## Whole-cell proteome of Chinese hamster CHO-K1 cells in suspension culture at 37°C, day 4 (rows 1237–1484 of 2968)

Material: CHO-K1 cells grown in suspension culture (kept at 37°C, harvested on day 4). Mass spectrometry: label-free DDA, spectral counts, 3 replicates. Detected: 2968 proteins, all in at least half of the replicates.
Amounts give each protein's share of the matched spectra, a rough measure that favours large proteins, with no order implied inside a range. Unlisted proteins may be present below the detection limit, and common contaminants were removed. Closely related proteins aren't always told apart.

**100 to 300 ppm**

| gene name | protein id | name |
| --- | --- | --- |
| A5XDT6 | A5XDT6 | Cold-inducible RNA-binding protein |
| AARS | G3HC79 | Putative alanyl-tRNA synthetase, mitochondrial |
| Acot9 | G3I903 | Acyl-coenzyme A thioesterase 9, mitochondrial |
| Adrm1 | G3HGW5 | ADRM1 26S proteasome ubiquitin receptor |
| Agk | G3HGK7 | Acylglycerol kinase, mitochondrial |
| Akap8 | G3HM63 | A-kinase anchor protein 8 |
| Ampd2 | G3I798 | AMP deaminase |
| Ap1g1 | G3HAG8 | AP-1 complex subunit gamma |
| Ap3b1 | G3H316 | AP-3 complex subunit beta |
| Ap3m1 | Q6V9Y0 | AP-3 complex subunit mu-1 |
| Arf6 | G3IMU0 | ADP-ribosylation factor 6 |
| Arfgap3 | G3HXT1 | ADP-ribosylation factor GTPase-activating protein 3 |
| Arhgef2 | G3HGA3 | Rho guanine nucleotide exchange factor 2 |
| Armc8 | G3HEX6 | Armadillo repeat-containing protein 8 |
| Arpc4 | G3GX96 | Actin-related protein 2/3 complex subunit 4 |
| Ascc3 | G3I478 | Activating signal cointegrator 1 complex subunit 3 |
| Asns | G3I3J1 | Asparagine synthetase [glutamine-hydrolyzing] |
| Bcl2l13 | G3HQ88 | Bcl-2-like protein 13 |
| Bdh1 | G3GSJ7 | D-beta-hydroxybutyrate dehydrogenase, mitochondrial |
| Bid | G3HQ86 | BH3-interacting domain death agonist |
| Bop1 | G3HWM5 | Ribosome biogenesis protein BOP1 |
| Carhsp1 | G3GVM9 | Calcium-regulated heat stable protein 1 |
| Cdk5rap3 | G3H5U0 | CDK5 regulatory subunit-associated protein 3 |
| Chchd3 | G3HH22 | MICOS complex subunit |
| Chd1 | G3HNU4 | Chromodomain-helicase-DNA-binding protein 1 |
| Clns1a | G3I5E0 | Methylosome subunit pICln |
| Comt | G3HEP7 | Catechol O-methyltransferase |
| Dnajb1 | G3HD21 | DnaJ heat shock protein family (Hsp40) member B1 |
| Dpy30 | G3HEW0 | Protein dpy-30 homolog |
| Drg2 | G3GVH4 | Developmentally-regulated GTP-binding protein 2 |
| Ebna1bp2 | G3HFH8 | EBNA1 binding protein 2 |
| Eci2 | G3GZ21 | Peroxisomal 3,2-trans-enoyl-CoA isomerase |
| Eif4g3 | G3I488 | Eukaryotic translation initiation factor 4 gamma 3 |
| Epm2aip1 | G3HTA6 | EPM2A-interacting protein 1 |
| Ercc6l | G3I0H1 | DNA excision repair protein ERCC-6-like |
| Gja1 | Q80Z93 | Gap junction protein |
| Golga3 | G3HCD5 | Golgin subfamily A member 3 |
| Golim4 | G3HQ97 | Golgi integral membrane protein 4 |
| H671_1g1349 | G3H2S5 | RNA-binding protein 8A |
| H671_1g1784 | G3HEG1 | RNA-binding protein PNO1 |
| H671_1g3226 | G3HQT0 | Proteasome subunit beta |
| H671_3g9643 | G3II27 | Nuclear RNA export factor 1 |
| H671_4g13040 | G3HLP4 | Eukaryotic translation initiation factor 4H |
| H671_5g15090 | G3H4J1 | E3 ubiquitin-protein ligase |
| H6pd | G3I7H3 | GDH/6PGL endoplasmic bifunctional protein |
| I79_000047 | G3GRA4 | Protein enabled-like |
| I79_000063 | G3GRB9 | Melanoma inhibitory activity protein 3 |
| I79_000774 | G3GT01 | RING finger protein 160 |
| I79_000934 | G3GTF3 | 5'(3')-deoxyribonucleotidase, cytosolic type |
| I79_000951 | G3GTG7 | NADPH:adrenodoxin oxidoreductase, mitochondrial |
| I79_000978 | G3GTJ3 | Glyceraldehyde-3-phosphate dehydrogenase |
| I79_001497 | G3GUX2 | Exportin-7 |
| I79_001573 | G3GV42 | Asparaginyl-tRNA synthetase, cytoplasmic |
| I79_001695 | G3GVF8 | Mitotic spindle assembly checkpoint protein MAD1 |
| I79_001717 | G3GVH8 | Protein flightless-1-like |
| I79_001831 | G3GVT2 | Far upstream element-binding protein 1 |
| I79_001884 | G3GVX8 | FAS-associated factor 1 |
| I79_002218 | G3GWT7 | Guanine nucleotide-binding protein G(S) subunit alpha isoforms XLas |
| I79_002273 | G3GWY6 | Interferon regulatory factor 2-binding protein 2 |
| I79_002348 | G3GX36 | Fanconi anemia group D2 protein-like |
| I79_002383 | G3GX68 | Nuclear protein localization protein 4-like |
| I79_002808 | G3GYD3 | Nuclear pore complex protein Nup88 |
| I79_002897 | G3GYL6 | Cytosolic carboxypeptidase 2 |
| I79_002996 | G3GYX1 | Nucleolar protein 58 |
| I79_003201 | G3GZD8 | Dedicator of cytokinesis protein 7 |
| I79_003329 | G3GZN8 | Cell division cycle protein 16-like |
| I79_003749 | G3H0T1 | Eukaryotic translation initiation factor 3 subunit J |
| I79_003830 | G3H110 | Calcium-binding protein p22 |
| I79_003849 | G3H125 | Neutral amino acid transporter A |
| I79_003892 | G3H168 | PDZ and LIM domain protein 7 |
| I79_003928 | G3H1A4 | Sidoreflexin |
| I79_003942 | G3H1B7 | Protein PRRC1 |
| I79_004172 | G3H1Y0 | Protein 4.1 |
| I79_004455 | G3H2N7 | CLIP-associating protein 2 |
| I79_004546 | G3H2U4 | BolA-like protein 1 |
| I79_004639 | G3H331 | Ras GTPase-activating-like protein IQGAP2 |
| I79_004717 | G3H3A2 | Protein AHNAK2 |
| I79_004966 | G3H3X5 | U3 small nucleolar RNA-associated protein 14-like A |
| I79_005085 | G3H485 | Coatomer subunit epsilon |
| I79_005177 | G3H4H6 | AP-1 complex subunit mu-1 |
| I79_005413 | G3H543 | Spermine synthase |
| I79_005480 | G3H5A2 | U2 small nuclear ribonucleoprotein A |
| I79_005529 | G3H5E2 | Band 4.1-like protein 5 |
| I79_005953 | G3H6J1 | Mitogen-activated protein kinase kinase kinase kinase 4 |
| I79_005974 | G3H6K9 | Four and a half LIM domains protein 1 |
| I79_006242 | G3H7B2 | Disks large-associated protein 5 |
| I79_006246 | G3H7B6 | WD repeat and HMG-box DNA-binding protein 1 |
| I79_006608 | G3H8A8 | Mesencephalic astrocyte-derived neurotrophic factor |
| I79_006630 | G3H8D0 | Guanine nucleotide-binding protein G(I), alpha-2 subunit |
| I79_006726 | G3H8M2 | Protein quaking |
| I79_006863 | G3H902 | Prostaglandin F2 receptor negative regulator |
| I79_006898 | G3H936 | Uncharacterized protein KIAA1522 |
| I79_007264 | G3HA24 | Heat shock protein beta-1 |
| I79_007287 | G3HA46 | Mitochondrial fission 1 protein |
| I79_007391 | G3HAE2 | ATP synthase subunit alpha, mitochondrial |
| I79_007497 | G3HAP1 | Microtubule-associated proteins 1A/1B light chain 3A |
| I79_007522 | G3HAR4 | Cysteine desulfurase, mitochondrial |
| I79_007610 | G3HAZ8 | Ligatin |
| I79_007624 | G3HB11 | Rho-associated protein kinase 2 |
| I79_008020 | G3HC70 | Pre-B-cell leukemia transcription factor-interacting protein 1 |
| I79_008061 | G3HC18 | Interleukin enhancer-binding factor 2 |
| I79_008135 | G3HCC8 | Nucleolar complex protein 4-like |
| I79_008199 | G3HCI7 | Scaffold attachment factor B2 |
| I79_008479 | G3HDA0 | Eukaryotic translation elongation factor 1 epsilon-1 |
| I79_008799 | G3HE28 | Mitochondrial-processing peptidase subunit beta |
| I79_008996 | G3HEK9 | Opioid growth factor receptor |
| I79_009022 | G3HEN3 | Protein HIRA |
| I79_009045 | G3HEQ3 | Ran-specific GTPase-activating protein |
| I79_009102 | G3HEV5 | Tetratricopeptide repeat protein 27 |
| I79_009191 | G3HF38 | Basigin |
| I79_009515 | G3HFZ6 | Phosphatidylinositol 4-kinase alpha |
| I79_009717 | G3HGI4 | Hypoxanthine-guanine phosphoribosyltransferase |
| I79_010001 | G3HHA3 | 40S ribosomal protein S24 |
| I79_010219 | G3HHV8 | Histone deacetylase |
| I79_010339 | G3HI72 | ARF GTPase-activating protein GIT2 |
| I79_010751 | G3HJA9 | Eukaryotic translation initiation factor 3 subunit K |
| I79_010937 | G3HJT5 | Quinone oxidoreductase |
| I79_011612 | G3HLM2 | Glycylpeptide N-tetradecanoyltransferase 1 |
| I79_011669 | G3HLS5 | Mitochondrial import receptor subunit TOM34 |
| I79_012005 | G3HMN6 | Mitochondrial import receptor subunit TOM70 |
| I79_012106 | G3HMX6 | NAD(P) transhydrogenase, mitochondrial |
| I79_012171 | G3HN40 | Supervillin |
| I79_012242 | G3HNA5 | Ubiquitin carboxyl-terminal hydrolase |
| I79_012586 | G3HP80 | Vesicle-trafficking protein SEC22b |
| I79_012884 | G3HPZ6 | ELMO domain-containing protein 3 |
| I79_012984 | G3HQ89 | V-type proton ATPase subunit E 1 |
| I79_013171 | G3HQR5 | H-2 class I histocompatibility antigen, D-37 alpha chain |
| I79_013208 | G3HQV2 | Serine/threonine-protein kinase OSR1 |
| I79_013257 | G3HQZ8 | Cytoplasmic aconitate hydratase |
| I79_013417 | G3HRF0 | Polyadenylate-binding protein 2 |
| I79_013801 | G3HSH0 | Mitochondrial ribonuclease P protein 1 |
| I79_014025 | G3HT19 | Zinc finger CCHC domain-containing protein 3 |
| I79_014665 | G3HUQ1 | Protein unc-84-like A |
| I79_014877 | G3HV97 | Ribose-phosphate pyrophosphokinase 1 |
| I79_015272 | G3HWB8 | Superoxide dismutase |
| I79_015459 | G3HWU6 | Ubiquilin-2 |
| I79_015571 | G3HX54 | ESF1-like |
| I79_015748 | G3HXM0 | NFU1 iron-sulfur cluster scaffold-like, mitochondrial |
| I79_015800 | G3HXN7 | Beta-hexosaminidase |
| I79_016120 | G3HYI7 | U2 snRNP auxiliary factor large subunit |
| I79_016243 | G3HYV1 | Armadillo repeat-containing protein 10 |
| I79_016331 | G3HZ36 | Vesicle-associated membrane protein-associated protein A |
| I79_016345 | G3HZ50 | Succinyl-CoA ligase |
| I79_016476 | G3HZH3 | Spliceosome RNA helicase BAT1 |
| I79_016735 | G3I059 | UBX domain-containing protein 1 |
| I79_016752 | G3I075 | L-asparaginase |
| I79_016799 | G3I0C0 | 60S ribosomal protein L10 |
| I79_016947 | G3I0Q8 | Myosin-VI |
| I79_017035 | G3I0Z2 | Alpha-soluble NSF attachment protein |
| I79_017096 | G3I150 | Pescadillo-like |
| I79_017129 | G3I180 | TRAF family member-associated NF-kappa-B activator |
| I79_017381 | G3I1W1 | Synapse-associated protein 1 |
| I79_017563 | G3I2D3 | 40S ribosomal protein S20 |
| I79_017602 | G3I2G0 | UPF0696 protein C11orf68-like |
| I79_017774 | G3I2X8 | CCR4-NOT transcription complex subunit 1 |
| I79_017808 | G3I308 | 26S proteasome non-ATPase regulatory subunit 2 |
| I79_017852 | G3I351 | 40S ribosomal protein S9 |
| I79_018121 | G3I3V3 | Coproporphyrinogen-III oxidase, mitochondrial |
| I79_018147 | G3I3X6 | Proteasome endopeptidase complex |
| I79_018237 | G3I461 | F-box-like/WD repeat-containing protein TBL1X |
| I79_018293 | G3I4B7 | Something about silencing protein 10 |
| I79_018332 | G3I4F4 | General transcription factor 3C polypeptide 1 |
| I79_018423 | G3I4P0 | Craniofacial development protein 1 |
| I79_018639 | G3I595 | Histidyl-tRNA synthetase, cytoplasmic |
| I79_018682 | G3I5D7 | Remodeling and spacing factor 1 |
| I79_018911 | G3I600 | Early endosome antigen 1 |
| I79_019033 | G3I6B8 | Coatomer subunit zeta-1 |
| I79_019097 | G3I6G7 | ADP-ribosylation factor-like protein 2 |
| I79_019221 | G3I6U3 | ATP-dependent RNA helicase DDX54 |
| I79_019512 | G3I7L9 | Eukaryotic translation initiation factor 3 subunit C |
| I79_019976 | G3I8U4 | EMILIN-2 |
| I79_020037 | G3I904 | ER membrane protein complex subunit 1 |
| I79_020113 | G3I979 | 40S ribosomal protein S25 |
| I79_020387 | G3I9X6 | Spectrin alpha chain, brain |
| I79_021028 | G3IBK3 | Emerin |
| I79_021219 | G3IC31 | 26S proteasome non-ATPase regulatory subunit 10 |
| I79_021771 | G3IDI9 | NHL repeat-containing protein 2 |
| I79_021884 | G3IDU7 | Beta-glucuronidase |
| I79_022120 | G3IEH3 | Elongation factor Tu GTP-binding domain-containing protein 1 |
| I79_022184 | G3IEN3 | 39S ribosomal protein L1, mitochondrial |
| I79_022278 | G3IEX3 | Peptidyl-prolyl cis-trans isomerase |
| I79_022430 | G3IFA9 | Transcription elongation factor B polypeptide 2 |
| I79_022617 | G3IFU4 | von Willebrand factor A domain-containing protein 5A |
| I79_022973 | G3IGQ2 | Heat shock cognate 71 kDa protein |
| I79_023076 | G3IGZ8 | Torsin-1B |
| I79_023156 | G3IH72 | Ribosome maturation protein SBDS |
| I79_023362 | G3IHQ7 | Sulfurtransferase |
| I79_023549 | G3II81 | Sterol-4-alpha-carboxylate 3-dehydrogenase, decarboxylating |
| I79_024017 | G3IJI2 | Protein FAM111A |
| I79_024352 | G3IKF1 | Enoyl-CoA hydratase, mitochondrial |
| I79_025566 | G3INN8 | Microtubule-associated protein 6 |
| I79_025952 | G3IPN3 | ATP-dependent RNA helicase DHX8 |
| I79_025997 | G3IPS2 | Vesicle-fusing ATPase |
| Lin7c | G3I6E3 | Protein lin-7 homolog |
| Lipa | G3HQY6 | Lipase |
| LOC100753142 | G3HYJ8 | 10 kDa heat shock protein, mitochondrial |
| LOC100763541 | G3IDF9 | Cytochrome c heme lyase |
| LOC100768693 | G3INC5 | Cathepsin L1 |
| LOC100768894 | G3IM75 | 60S ribosomal protein L32 |
| LOC103161510 | G3HQR7 | 60S ribosomal protein L18a |
| LSM8 | G3HNV5 | U6 snRNA-associated Sm-like protein LSm8 |
| Mavs | G3H421 | Mitochondrial antiviral-signaling protein |
| Mettl13 | G3GZJ7 | Methyltransferase-like protein 13 |
| Mipep | G3H8R2 | Mitochondrial intermediate peptidase |
| Mlkl | G3I373 | Mixed lineage kinase domain-like protein |
| Mrps27 | G3HIT8 | 28S ribosomal protein S27, mitochondrial |
| Mrps5 | G3H025 | 28S ribosomal protein S5, mitochondrial |
| Mta2 | G3I069 | Metastasis-associated protein MTA2 |
| Mtr | G3HWD4 | Methionine synthase |
| Mydgf | G3HCH0 | Myeloid derived growth factor |
| Naga | G3I0F7 | Alpha-galactosidase |
| Ncbp2 | G3GSK1 | Nuclear cap-binding protein subunit 2 |
| Nit1 | G3HU11 | Nitrilase-like 1 |
| Noc2l | G3IJ36 | Nucleolar complex protein 2-like |
| Nol10 | G3HB02 | Nucleolar protein 10 |
| Nol11 | G3HCS8 | Nucleolar protein 11 |
| Nudcd3 | G3HMA9 | NudC domain-containing protein 3 |
| Osgep | G3I1Q8 | Probable tRNA N6-adenosine threonylcarbamoyltransferase |
| Pbdc1 | G3HUE5 | Polysaccharide biosynthesis domain containing 1 |
| Pbk | G3HNI7 | Lymphokine-activated killer T-cell-originated protein kinase |
| Pfdn5 | G3HV50 | Prefoldin subunit 5 |
| Pmm2 | G3GVN0 | Phosphomannomutase |
| Ppp1r18 | G3HQQ2 | Phostensin |
| Ppwd1 | G3HXI5 | Peptidylprolyl isomerase domain and WD repeat-containing protein 1 |
| Prim1 | G3HRM7 | DNA primase |
| Pudp | G3HJM4 | Haloacid dehalogenase-like hydrolase domain-containing protein 1A |
| Q60456 | Q60456 | Tubulin beta chain |
| Rbm19 | G3GU41 | Putative RNA-binding protein 19 |
| Rbm3 | D5FGC9 | RNA-binding motif 3 |
| Rpa3 | G3HJH9 | Replication protein A 14 kDa subunit |
| Rpl31 | G3HHK3 | 60S ribosomal protein L31 |
| Rpp40 | G3GZ25 | Ribonuclease P 40 subunit |
| S100a13 | G3HC25 | Protein S100-A13 |
| S100a4 | G3HC29 | Protein S100 |
| Sar1b | G3H2D6 | GTP-binding protein SAR1b |
| Scaf11 | G3I804 | SFRS2-interacting protein |
| Sf3b4 | G3H2U6 | Splicing factor 3B subunit 4 |
| Shcbp1 | G3I3N1 | SHC SH2 domain-binding protein 1 |
| Slc4a1ap | G3GW95 | Kanadaptin |
| Timm17b | G3HNC9 | Mitochondrial import inner membrane translocase subunit TIM17 |
| Timm9 | G3IMX4 | Mitochondrial import inner membrane translocase subunit Tim9 |
| Upb1 | G3HY21 | Beta-ureidopropionase |
| Utp4 | G3HKU4 | Cirhin |
| Vrk1 | G3HHD8 | Serine/threonine-protein kinase VRK1 |
| Vta1 | G3HAV4 | Vacuolar protein sorting-associated protein VTA1-like |
| Xpo4 | G3H8I5 | Exportin-4 |
| Zmpste24 | G3HCM4 | CAAX prenyl protease |
| Znf622 | G3HM30 | Zinc finger protein 622 |